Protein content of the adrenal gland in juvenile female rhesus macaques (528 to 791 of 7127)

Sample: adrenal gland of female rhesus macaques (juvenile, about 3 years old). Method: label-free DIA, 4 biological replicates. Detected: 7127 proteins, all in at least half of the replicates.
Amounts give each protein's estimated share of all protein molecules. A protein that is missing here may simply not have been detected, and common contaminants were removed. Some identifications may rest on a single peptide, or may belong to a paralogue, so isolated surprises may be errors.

Enoyl-CoA delta isomerase 1, mitochondrial (ECI1): 220 ppm; Transmembrane emp24 domain-containing protein 10 (TMED10): 220 ppm; Transmembrane protein 43 (TMEM43): 220 ppm; Protein S100 (S100A6): 220 ppm; A0A1D5QEH4: 220 ppm; ATP-dependent RNA helicase (DDX1): 220 ppm; A0A1D5Q8V1: 220 ppm; Nucleoside diphosphate kinase (NME3): 220 ppm; Annexin (ANXA7): 220 ppm; Protein KNP-I (EGK_13188): 220 ppm; Proteasome subunit alpha type (PSMA4): 220 ppm; T-complex protein 1 subunit eta (CCT7): 220 ppm; Cystatin-B (CSTB): 220 ppm; A0A1D5QEU0: 220 ppm; A0A1D5QL29: 210 ppm; Very-long-chain enoyl-CoA reductase (TECR): 210 ppm; Protein-glutamine gamma-glutamyltransferase 2 (TGM2): 210 ppm; Erlin (ERLIN2): 210 ppm; Carbonyl reductase (NADPH) (EGK_13264): 210 ppm.
Proliferation-associated protein 2G4 (PA2G4): 210 ppm; Mitochondrial proton/calcium exchanger protein (LETM1): 210 ppm; Ig-like domain-containing protein (F6QQP0): 210 ppm; Collagen alpha-1(XV) chain (COL15A1): 210 ppm; Heat shock 70 kDa protein 4 (HSPA4): 210 ppm; Aminoacylase-1 (ACY1): 210 ppm; Fibronectin (FN1): 210 ppm; Mitochondrial import receptor subunit TOM20 homolog (TOMM20): 210 ppm; Endoplasmic reticulum-Golgi intermediate compartment protein (ERGIC1): 210 ppm; Hepatoma-derived growth factor-related protein 2 (HDGFL2): 210 ppm; A0A1D5QEI2: 210 ppm; RNA-binding protein FUS (TRIM72): 210 ppm; G protein subunit alpha 13 (GNA13): 210 ppm; Ribosomal protein (EGK_14818): 210 ppm; (3R)-3-hydroxyacyl-CoA dehydrogenase (EGK_14775): 210 ppm; Amine oxidase (EGK_08760): 200 ppm; A0A1D5R907: 200 ppm; T-complex protein 1 subunit epsilon (CCT5): 200 ppm; small monomeric GTPase (RAP1B): 200 ppm.
Cystatin-C (CST3): 200 ppm; Acidic leucine-rich nuclear phosphoprotein 32 family member (ANP32A): 200 ppm; Omega-amidase NIT2 (NIT2): 200 ppm; Mitochondrial import inner membrane translocase subunit (TIMM13): 200 ppm; A0A1D5QF56: 200 ppm; All-trans-retinol 13,14-reductase (RETSAT): 200 ppm; Fatty acid synthase (FASN): 200 ppm; Ig-like domain-containing protein (EGK_18628): 200 ppm; Anti-quaternary epitope monoclonal antibody light chain (F1D888): 200 ppm; Tricarboxylate transport protein, mitochondrial (SLC25A1): 200 ppm; F6PV18: 200 ppm; Fascin (FSCN1): 200 ppm; A0A1D5Q4F9: 200 ppm; F7HQD3: 200 ppm; F7H2K5: 200 ppm; Putative protein-lysine deacylase ABHD14B (ABHD14B): 200 ppm; Kinesin family member 21B (KIF21B): 200 ppm; 40S ribosomal protein S26 (LOC106999718): 200 ppm; ATP binding cassette subfamily B member 4 (ABCB4): 200 ppm.
A0A1D5Q361: 200 ppm; I2CUK8: 200 ppm; Regucalcin (RGN): 200 ppm; Pentatricopeptide repeat-containing protein 1, mitochondrial (ATP5MF): 200 ppm; Succinate dehydrogenase [ubiquinone] iron-sulfur subunit, mitochondrial (SDHB): 200 ppm; A0A1D5QS47: 190 ppm; A0A1D5QA62: 190 ppm; Phosphopentomutase (EGK_15643): 190 ppm; Myosin-10 (MYH10): 190 ppm; Signal recognition particle 9 kDa protein (SRP9): 190 ppm; EMILIN-1 (EMILIN1): 190 ppm; Sodium/potassium-transporting ATPase subunit alpha (ATP1A1): 190 ppm; Glutathione reductase (EGK_18824): 190 ppm; DDHD domain containing 1 (DDHD1): 190 ppm; Farnesyl pyrophosphate synthase (FDPS): 190 ppm; F6W4A3: 190 ppm; Amine oxidase (MAOB): 190 ppm; ATP synthase F1 subunit epsilon (ATP5E): 190 ppm; Actin-depolymerizing factor (EGK_02692): 190 ppm.
15-oxoprostaglandin 13-reductase (F7BC73): 190 ppm; Small nuclear ribonucleoprotein Sm D2 (SNRPD2): 190 ppm; A0A1D5R0R4: 190 ppm; F7DV12: 190 ppm; Ras GTPase-activating-like protein IQGAP2 (IQGAP2): 190 ppm; Sepiapterin reductase (SPR): 190 ppm; A0A1D5QFW7: 190 ppm; Ubiquinol-cytochrome c reductase hinge protein (LOC708660): 190 ppm; Sidoreflexin (SFXN1): 190 ppm; Signal induced proliferation associated 1 like 3 (SIPA1L3): 190 ppm; Protein S100-A10 (S100A10): 190 ppm; Interleukin enhancer binding factor 3 (ILF3): 190 ppm; Delta(24)-sterol reductase (DHCR24): 190 ppm; Dipeptidyl peptidase 1 (CTSC): 190 ppm; Protein disulfide-isomerase (EGK_14307): 190 ppm; T-complex protein 1 subunit beta (CCT2): 180 ppm; F6T5K3: 180 ppm; ELAV-like protein (ELAVL1): 180 ppm; A0A1D5QGW4: 180 ppm.
Glutamate dehydrogenase 1, mitochondrial (GLUD1): 180 ppm; Large ribosomal subunit protein uL18 (RPL5): 180 ppm; A0A1D5QS65: 180 ppm; LIM and SH3 domain protein 1 (LASP1): 180 ppm; Delta(14)-sterol reductase TM7SF2 (TM7SF2): 180 ppm; Alpha-aminoadipic semialdehyde dehydrogenase (EGK_06591): 180 ppm; 14-3-3 protein theta (YWHAQ): 180 ppm; Dermatopontin (DPT): 180 ppm; Alpha-aminoadipic semialdehyde dehydrogenase (ALDH7A1): 180 ppm; Aminopeptidase (NPEPPS): 180 ppm; Fibrillarin (FBL): 180 ppm; Small ribosomal subunit protein uS17 (RPS11): 180 ppm; Ras-related protein Rab (RAB32): 180 ppm; TBC1 domain family member 25 (TBC1D25): 180 ppm; Low molecular weight phosphotyrosine protein phosphatase (EGK_05014): 180 ppm; Bifunctional epoxide hydrolase 2 (EPHX2): 180 ppm; S-phase kinase-associated protein 1 (A0A1D5R1M9): 180 ppm; Small ribosomal subunit protein eS10 (NUDT3): 180 ppm; F7G304: 180 ppm.
Extended synaptotagmin-1 (ESYT1): 180 ppm; C-1-tetrahydrofolate synthase, cytoplasmic (MTHFD1): 180 ppm; Serine and arginine rich splicing factor 7 (SRSF7): 180 ppm; Calcium-binding mitochondrial carrier protein Aralar1 (SLC25A12): 170 ppm; Apolipoprotein D (APOD): 170 ppm; Heteroous nuclear ribonucleoprotein L (HNRNPL): 170 ppm; G7MS41: 170 ppm; SAMM50 sorting and assembly machinery component (SAMM50): 170 ppm; 26S proteasome regulatory subunit 8 (PSMC5): 170 ppm; UV excision repair protein RAD23 (RAD23B): 170 ppm; Methionine--tRNA ligase, cytoplasmic (MARS1): 170 ppm; Plasma protease C1 inhibitor (SERPING1): 170 ppm; Dipeptidyl peptidase 4 (DPP4): 170 ppm; Eukaryotic translation initiation factor 4H (EIF4H): 170 ppm; A0A1D5R0G7: 170 ppm; Heterogeneous nuclear ribonucleoprotein G isoform 1 (RBMX): 170 ppm; A0A1D5QX99: 170 ppm; Very-long-chain (3R)-3-hydroxyacyl-CoA dehydratase (HACD3): 170 ppm; Septin (SEPTIN8): 170 ppm.
A0A1D5QMI0: 170 ppm; Valine--tRNA ligase (VARS1): 170 ppm; Biphenyl hydrolase like (BPHL): 170 ppm; Hemopexin (HPX): 170 ppm; Large ribosomal subunit protein uL4 (RPL4): 170 ppm; A0A1D5R071: 170 ppm; AFG3-like protein 2 (EGK_09507): 170 ppm; Tropomyosin alpha-3 chain isoform 2 (TPM3): 170 ppm; Microtubule-associated protein (A0A059TER6): 170 ppm; F6SAK8: 170 ppm; Pentraxin family member (APCS): 170 ppm; Sulfurtransferase (TST): 170 ppm; Vitamin D-binding protein (GC): 160 ppm; A0A1D5QST3: 160 ppm; 60S ribosomal protein L6 (RPL6): 160 ppm; F7GF13: 160 ppm; A0A1D5RFU2: 160 ppm; small monomeric GTPase (RAB2A): 160 ppm; A0A1D5QDQ9: 160 ppm.
Isoleucine--tRNA ligase, mitochondrial (IARS2): 160 ppm; NADH dehydrogenase [ubiquinone] 1 alpha subcomplex subunit 9, mitochondrial (NDUFA9): 160 ppm; DnaJ homolog subfamily A member 3, mitochondrial (EGK_12449): 160 ppm; Small nuclear ribonucleoprotein Sm D3 (SNRPD3): 160 ppm; Bifunctional purine biosynthesis protein ATIC (ATIC): 160 ppm; 60S ribosomal protein L7a (RPL7A): 160 ppm; A0A1D5REY6: 160 ppm; Large ribosomal subunit protein eL34 (F6W0F3): 160 ppm; Coatomer subunit alpha (COPA): 160 ppm; GMP reductase (GMPR2): 160 ppm; Leukotriene A(4) hydrolase (EGK_04078): 160 ppm; Laminin subunit gamma-1 (EGK_01867): 160 ppm; F7HAK4: 160 ppm; Barrier-to-autointegration factor (BANF1): 160 ppm; Sorbitol dehydrogenase (SORD): 160 ppm; F6S4I0: 160 ppm; Serine/threonine-protein phosphatase 2A activator (PTPA): 160 ppm; Glutamine--tRNA ligase (QARS1): 160 ppm; Kinectin 1 (KTN1): 160 ppm.
Gelsolin (GSN): 160 ppm; Large ribosomal subunit protein eL14 (RPL14): 160 ppm; Palmitoyl-protein thioesterase ABHD10, mitochondrial (ABHD10): 160 ppm; F7H3X5: 160 ppm; A0A1D5Q8W3: 160 ppm; V-type proton ATPase subunit (ATP6V0D1): 160 ppm; Protein NDRG4 (NDRG4): 160 ppm; BED-type domain-containing protein (EGK_01775): 160 ppm; A0A1D5QMC0: 160 ppm; Dopamine beta-hydroxylase (DBH): 160 ppm, found in 3 of 4; A0A1D5Q9J1: 150 ppm; Claudin (FIS1): 150 ppm; ATP synthase peripheral stalk subunit F6, mitochondrial (ATP5PF): 150 ppm; Pyruvate carboxylase (PC): 150 ppm; Aldose 1-epimerase (GALM): 150 ppm; Saccharopine dehydrogenase-like oxidoreductase (SCCPDH): 150 ppm; Dolichyl-diphosphooligosaccharide--protein glycosyltransferase subunit 2 (RPN2): 150 ppm; Sorcin (SRI): 150 ppm; Glutathione peroxidase (GPX4): 150 ppm.
Synaptic vesicle membrane protein VAT-1-like protein-like protein (EGK_13027): 150 ppm; Rab GDP dissociation inhibitor (GDI1): 150 ppm; Protein kinase C and casein kinase substrate in neurons 3 (PACSIN3): 150 ppm; NAD(P)H-hydrate epimerase (APOA1BP): 150 ppm; Guided entry of tail-anchored proteins factor 3, ATPase (GET3): 150 ppm; Ral transcription factor IIIC subunit 4 (GTF3C4): 150 ppm; Adenine phosphoribosyltransferase (EGK_13111): 150 ppm; Adenosine kinase (ADK): 150 ppm; Glutaredoxin-related protein 5, mitochondrial (GLRX5): 150 ppm; Sorting nexin-3 (SNX3): 150 ppm; DNA-dependent protein kinase catalytic subunit (PRKDC): 150 ppm; Calcium-regulated heat-stable protein 1 (CARHSP1): 150 ppm; A0A1D5QQM1: 150 ppm; Transmembrane protein 97 (TMEM97): 150 ppm; ATP synthase complex subunit 8 (ATP8): 150 ppm; Tubulin beta chain (TUBB4A): 150 ppm; Ig-like domain-containing protein (EGK_11172): 150 ppm; F7AD80: 150 ppm; Programmed cell death 6-interacting protein (PDCD6IP): 150 ppm.
GrpE protein homolog (GRPEL1): 150 ppm; Lysosome-associated membrane glycoprotein 2 (EGK_20887): 150 ppm; hexokinase (EGK_19775): 150 ppm; Leukocyte elastase inhibitor (SERPINB1): 150 ppm; NADH dehydrogenase [ubiquinone] 1 alpha subcomplex subunit 10, mitochondrial (NDUFA10): 140 ppm; CLPTM1 regulator of GABA type A receptor forward trafficking (CLPTM1): 140 ppm; N-acylethanolamine-hydrolyzing acid amidase (NAAA): 140 ppm; Vacuolar proton pump subunit B (ATP6V1B2): 140 ppm; Nuclear transport factor 2 (NUTF2): 140 ppm; A0A1D5Q7J2: 140 ppm; Coatomer subunit beta' (EGK_12054): 140 ppm; RB binding protein 4, chromatin remodeling factor (RBBP4): 140 ppm; Nicotinate-nucleotide pyrophosphorylase [carboxylating] (QPRT): 140 ppm; NADH dehydrogenase [ubiquinone] 1 alpha subcomplex subunit 11 (NDUFA11): 140 ppm; Arp2/3 complex 34 kDa subunit (ARPC2): 140 ppm; Clusterin (CLU): 140 ppm; FERM, ARHGEF and pleckstrin domain-containing protein 1 (FARP1): 140 ppm; Src substrate cortactin (CTTN): 140 ppm; Cyclin-dependent kinase 4 inhibitor C (CDKN2C): 140 ppm.
Actin related protein 1A (ACTR1A): 140 ppm; Ubiquitin carboxyl-terminal hydrolase (USP5): 140 ppm; B-cell receptor-associated protein (BCAP31): 140 ppm; Alpha-galactosidase (GLA): 140 ppm; Lectin, mannose binding 1 (LMAN1): 140 ppm; Septin 9 (SEPTIN9): 140 ppm; Biliverdin reductase A (BLVRA): 140 ppm; Protein-L-isoaspartate O-methyltransferase (EGK_21301): 140 ppm; 60S ribosomal protein L13 (RPL13): 140 ppm; Actin-related protein 2 (ACTR2): 140 ppm; N-acetyltaurine hydrolase (PTER): 140 ppm; F7GNS6: 140 ppm; Beta-2-microglobulin (B2M): 140 ppm; NADH dehydrogenase [ubiquinone] 1 alpha subcomplex subunit 13 (NDUFA13): 140 ppm; Thioredoxin domain-containing protein 5 (EGK_14453): 140 ppm; Aldo-keto reductase family 7, member A2 (aflatoxin aldehyde reductase) (AKR7L): 140 ppm; Histocompatibility minor 13 (HM13): 140 ppm; Serine hydroxymethyltransferase (SHMT2): 140 ppm; Mitochondrial amidoxime reducing component 2 (MARC2): 130 ppm.
Palmitoyltransferase (ZDHHC5): 130 ppm; Serine/threonine-protein phosphatase (PPP1CA): 130 ppm; Heterogeneous nuclear ribonucleoprotein A0 (HNRNPA0): 130 ppm; Proteasome subunit alpha type (PSMA5): 130 ppm; Proteasome subunit alpha type (PSMA3): 130 ppm; RNA helicase (EIF4A2): 130 ppm; Far upstream element-binding protein 1 (FUBP1): 130 ppm; Carboxypeptidase (CTSA): 130 ppm; Sorbin and SH3 domain containing 2 (SORBS2): 130 ppm; Nipsnap homolog 1 (NIPSNAP1): 130 ppm; A0A1D5QP73: 130 ppm; Actin-related protein 2/3 complex subunit 3 (ARPC3): 130 ppm; Splicing factor U2AF subunit (U2AF2): 130 ppm; Up-regulated during skeletal muscle growth protein 5 (USMG5): 130 ppm; glutathione transferase (GSTT1): 130 ppm; F6ZLR4: 130 ppm; Fibrillarin like 1 (FBLL1): 130 ppm.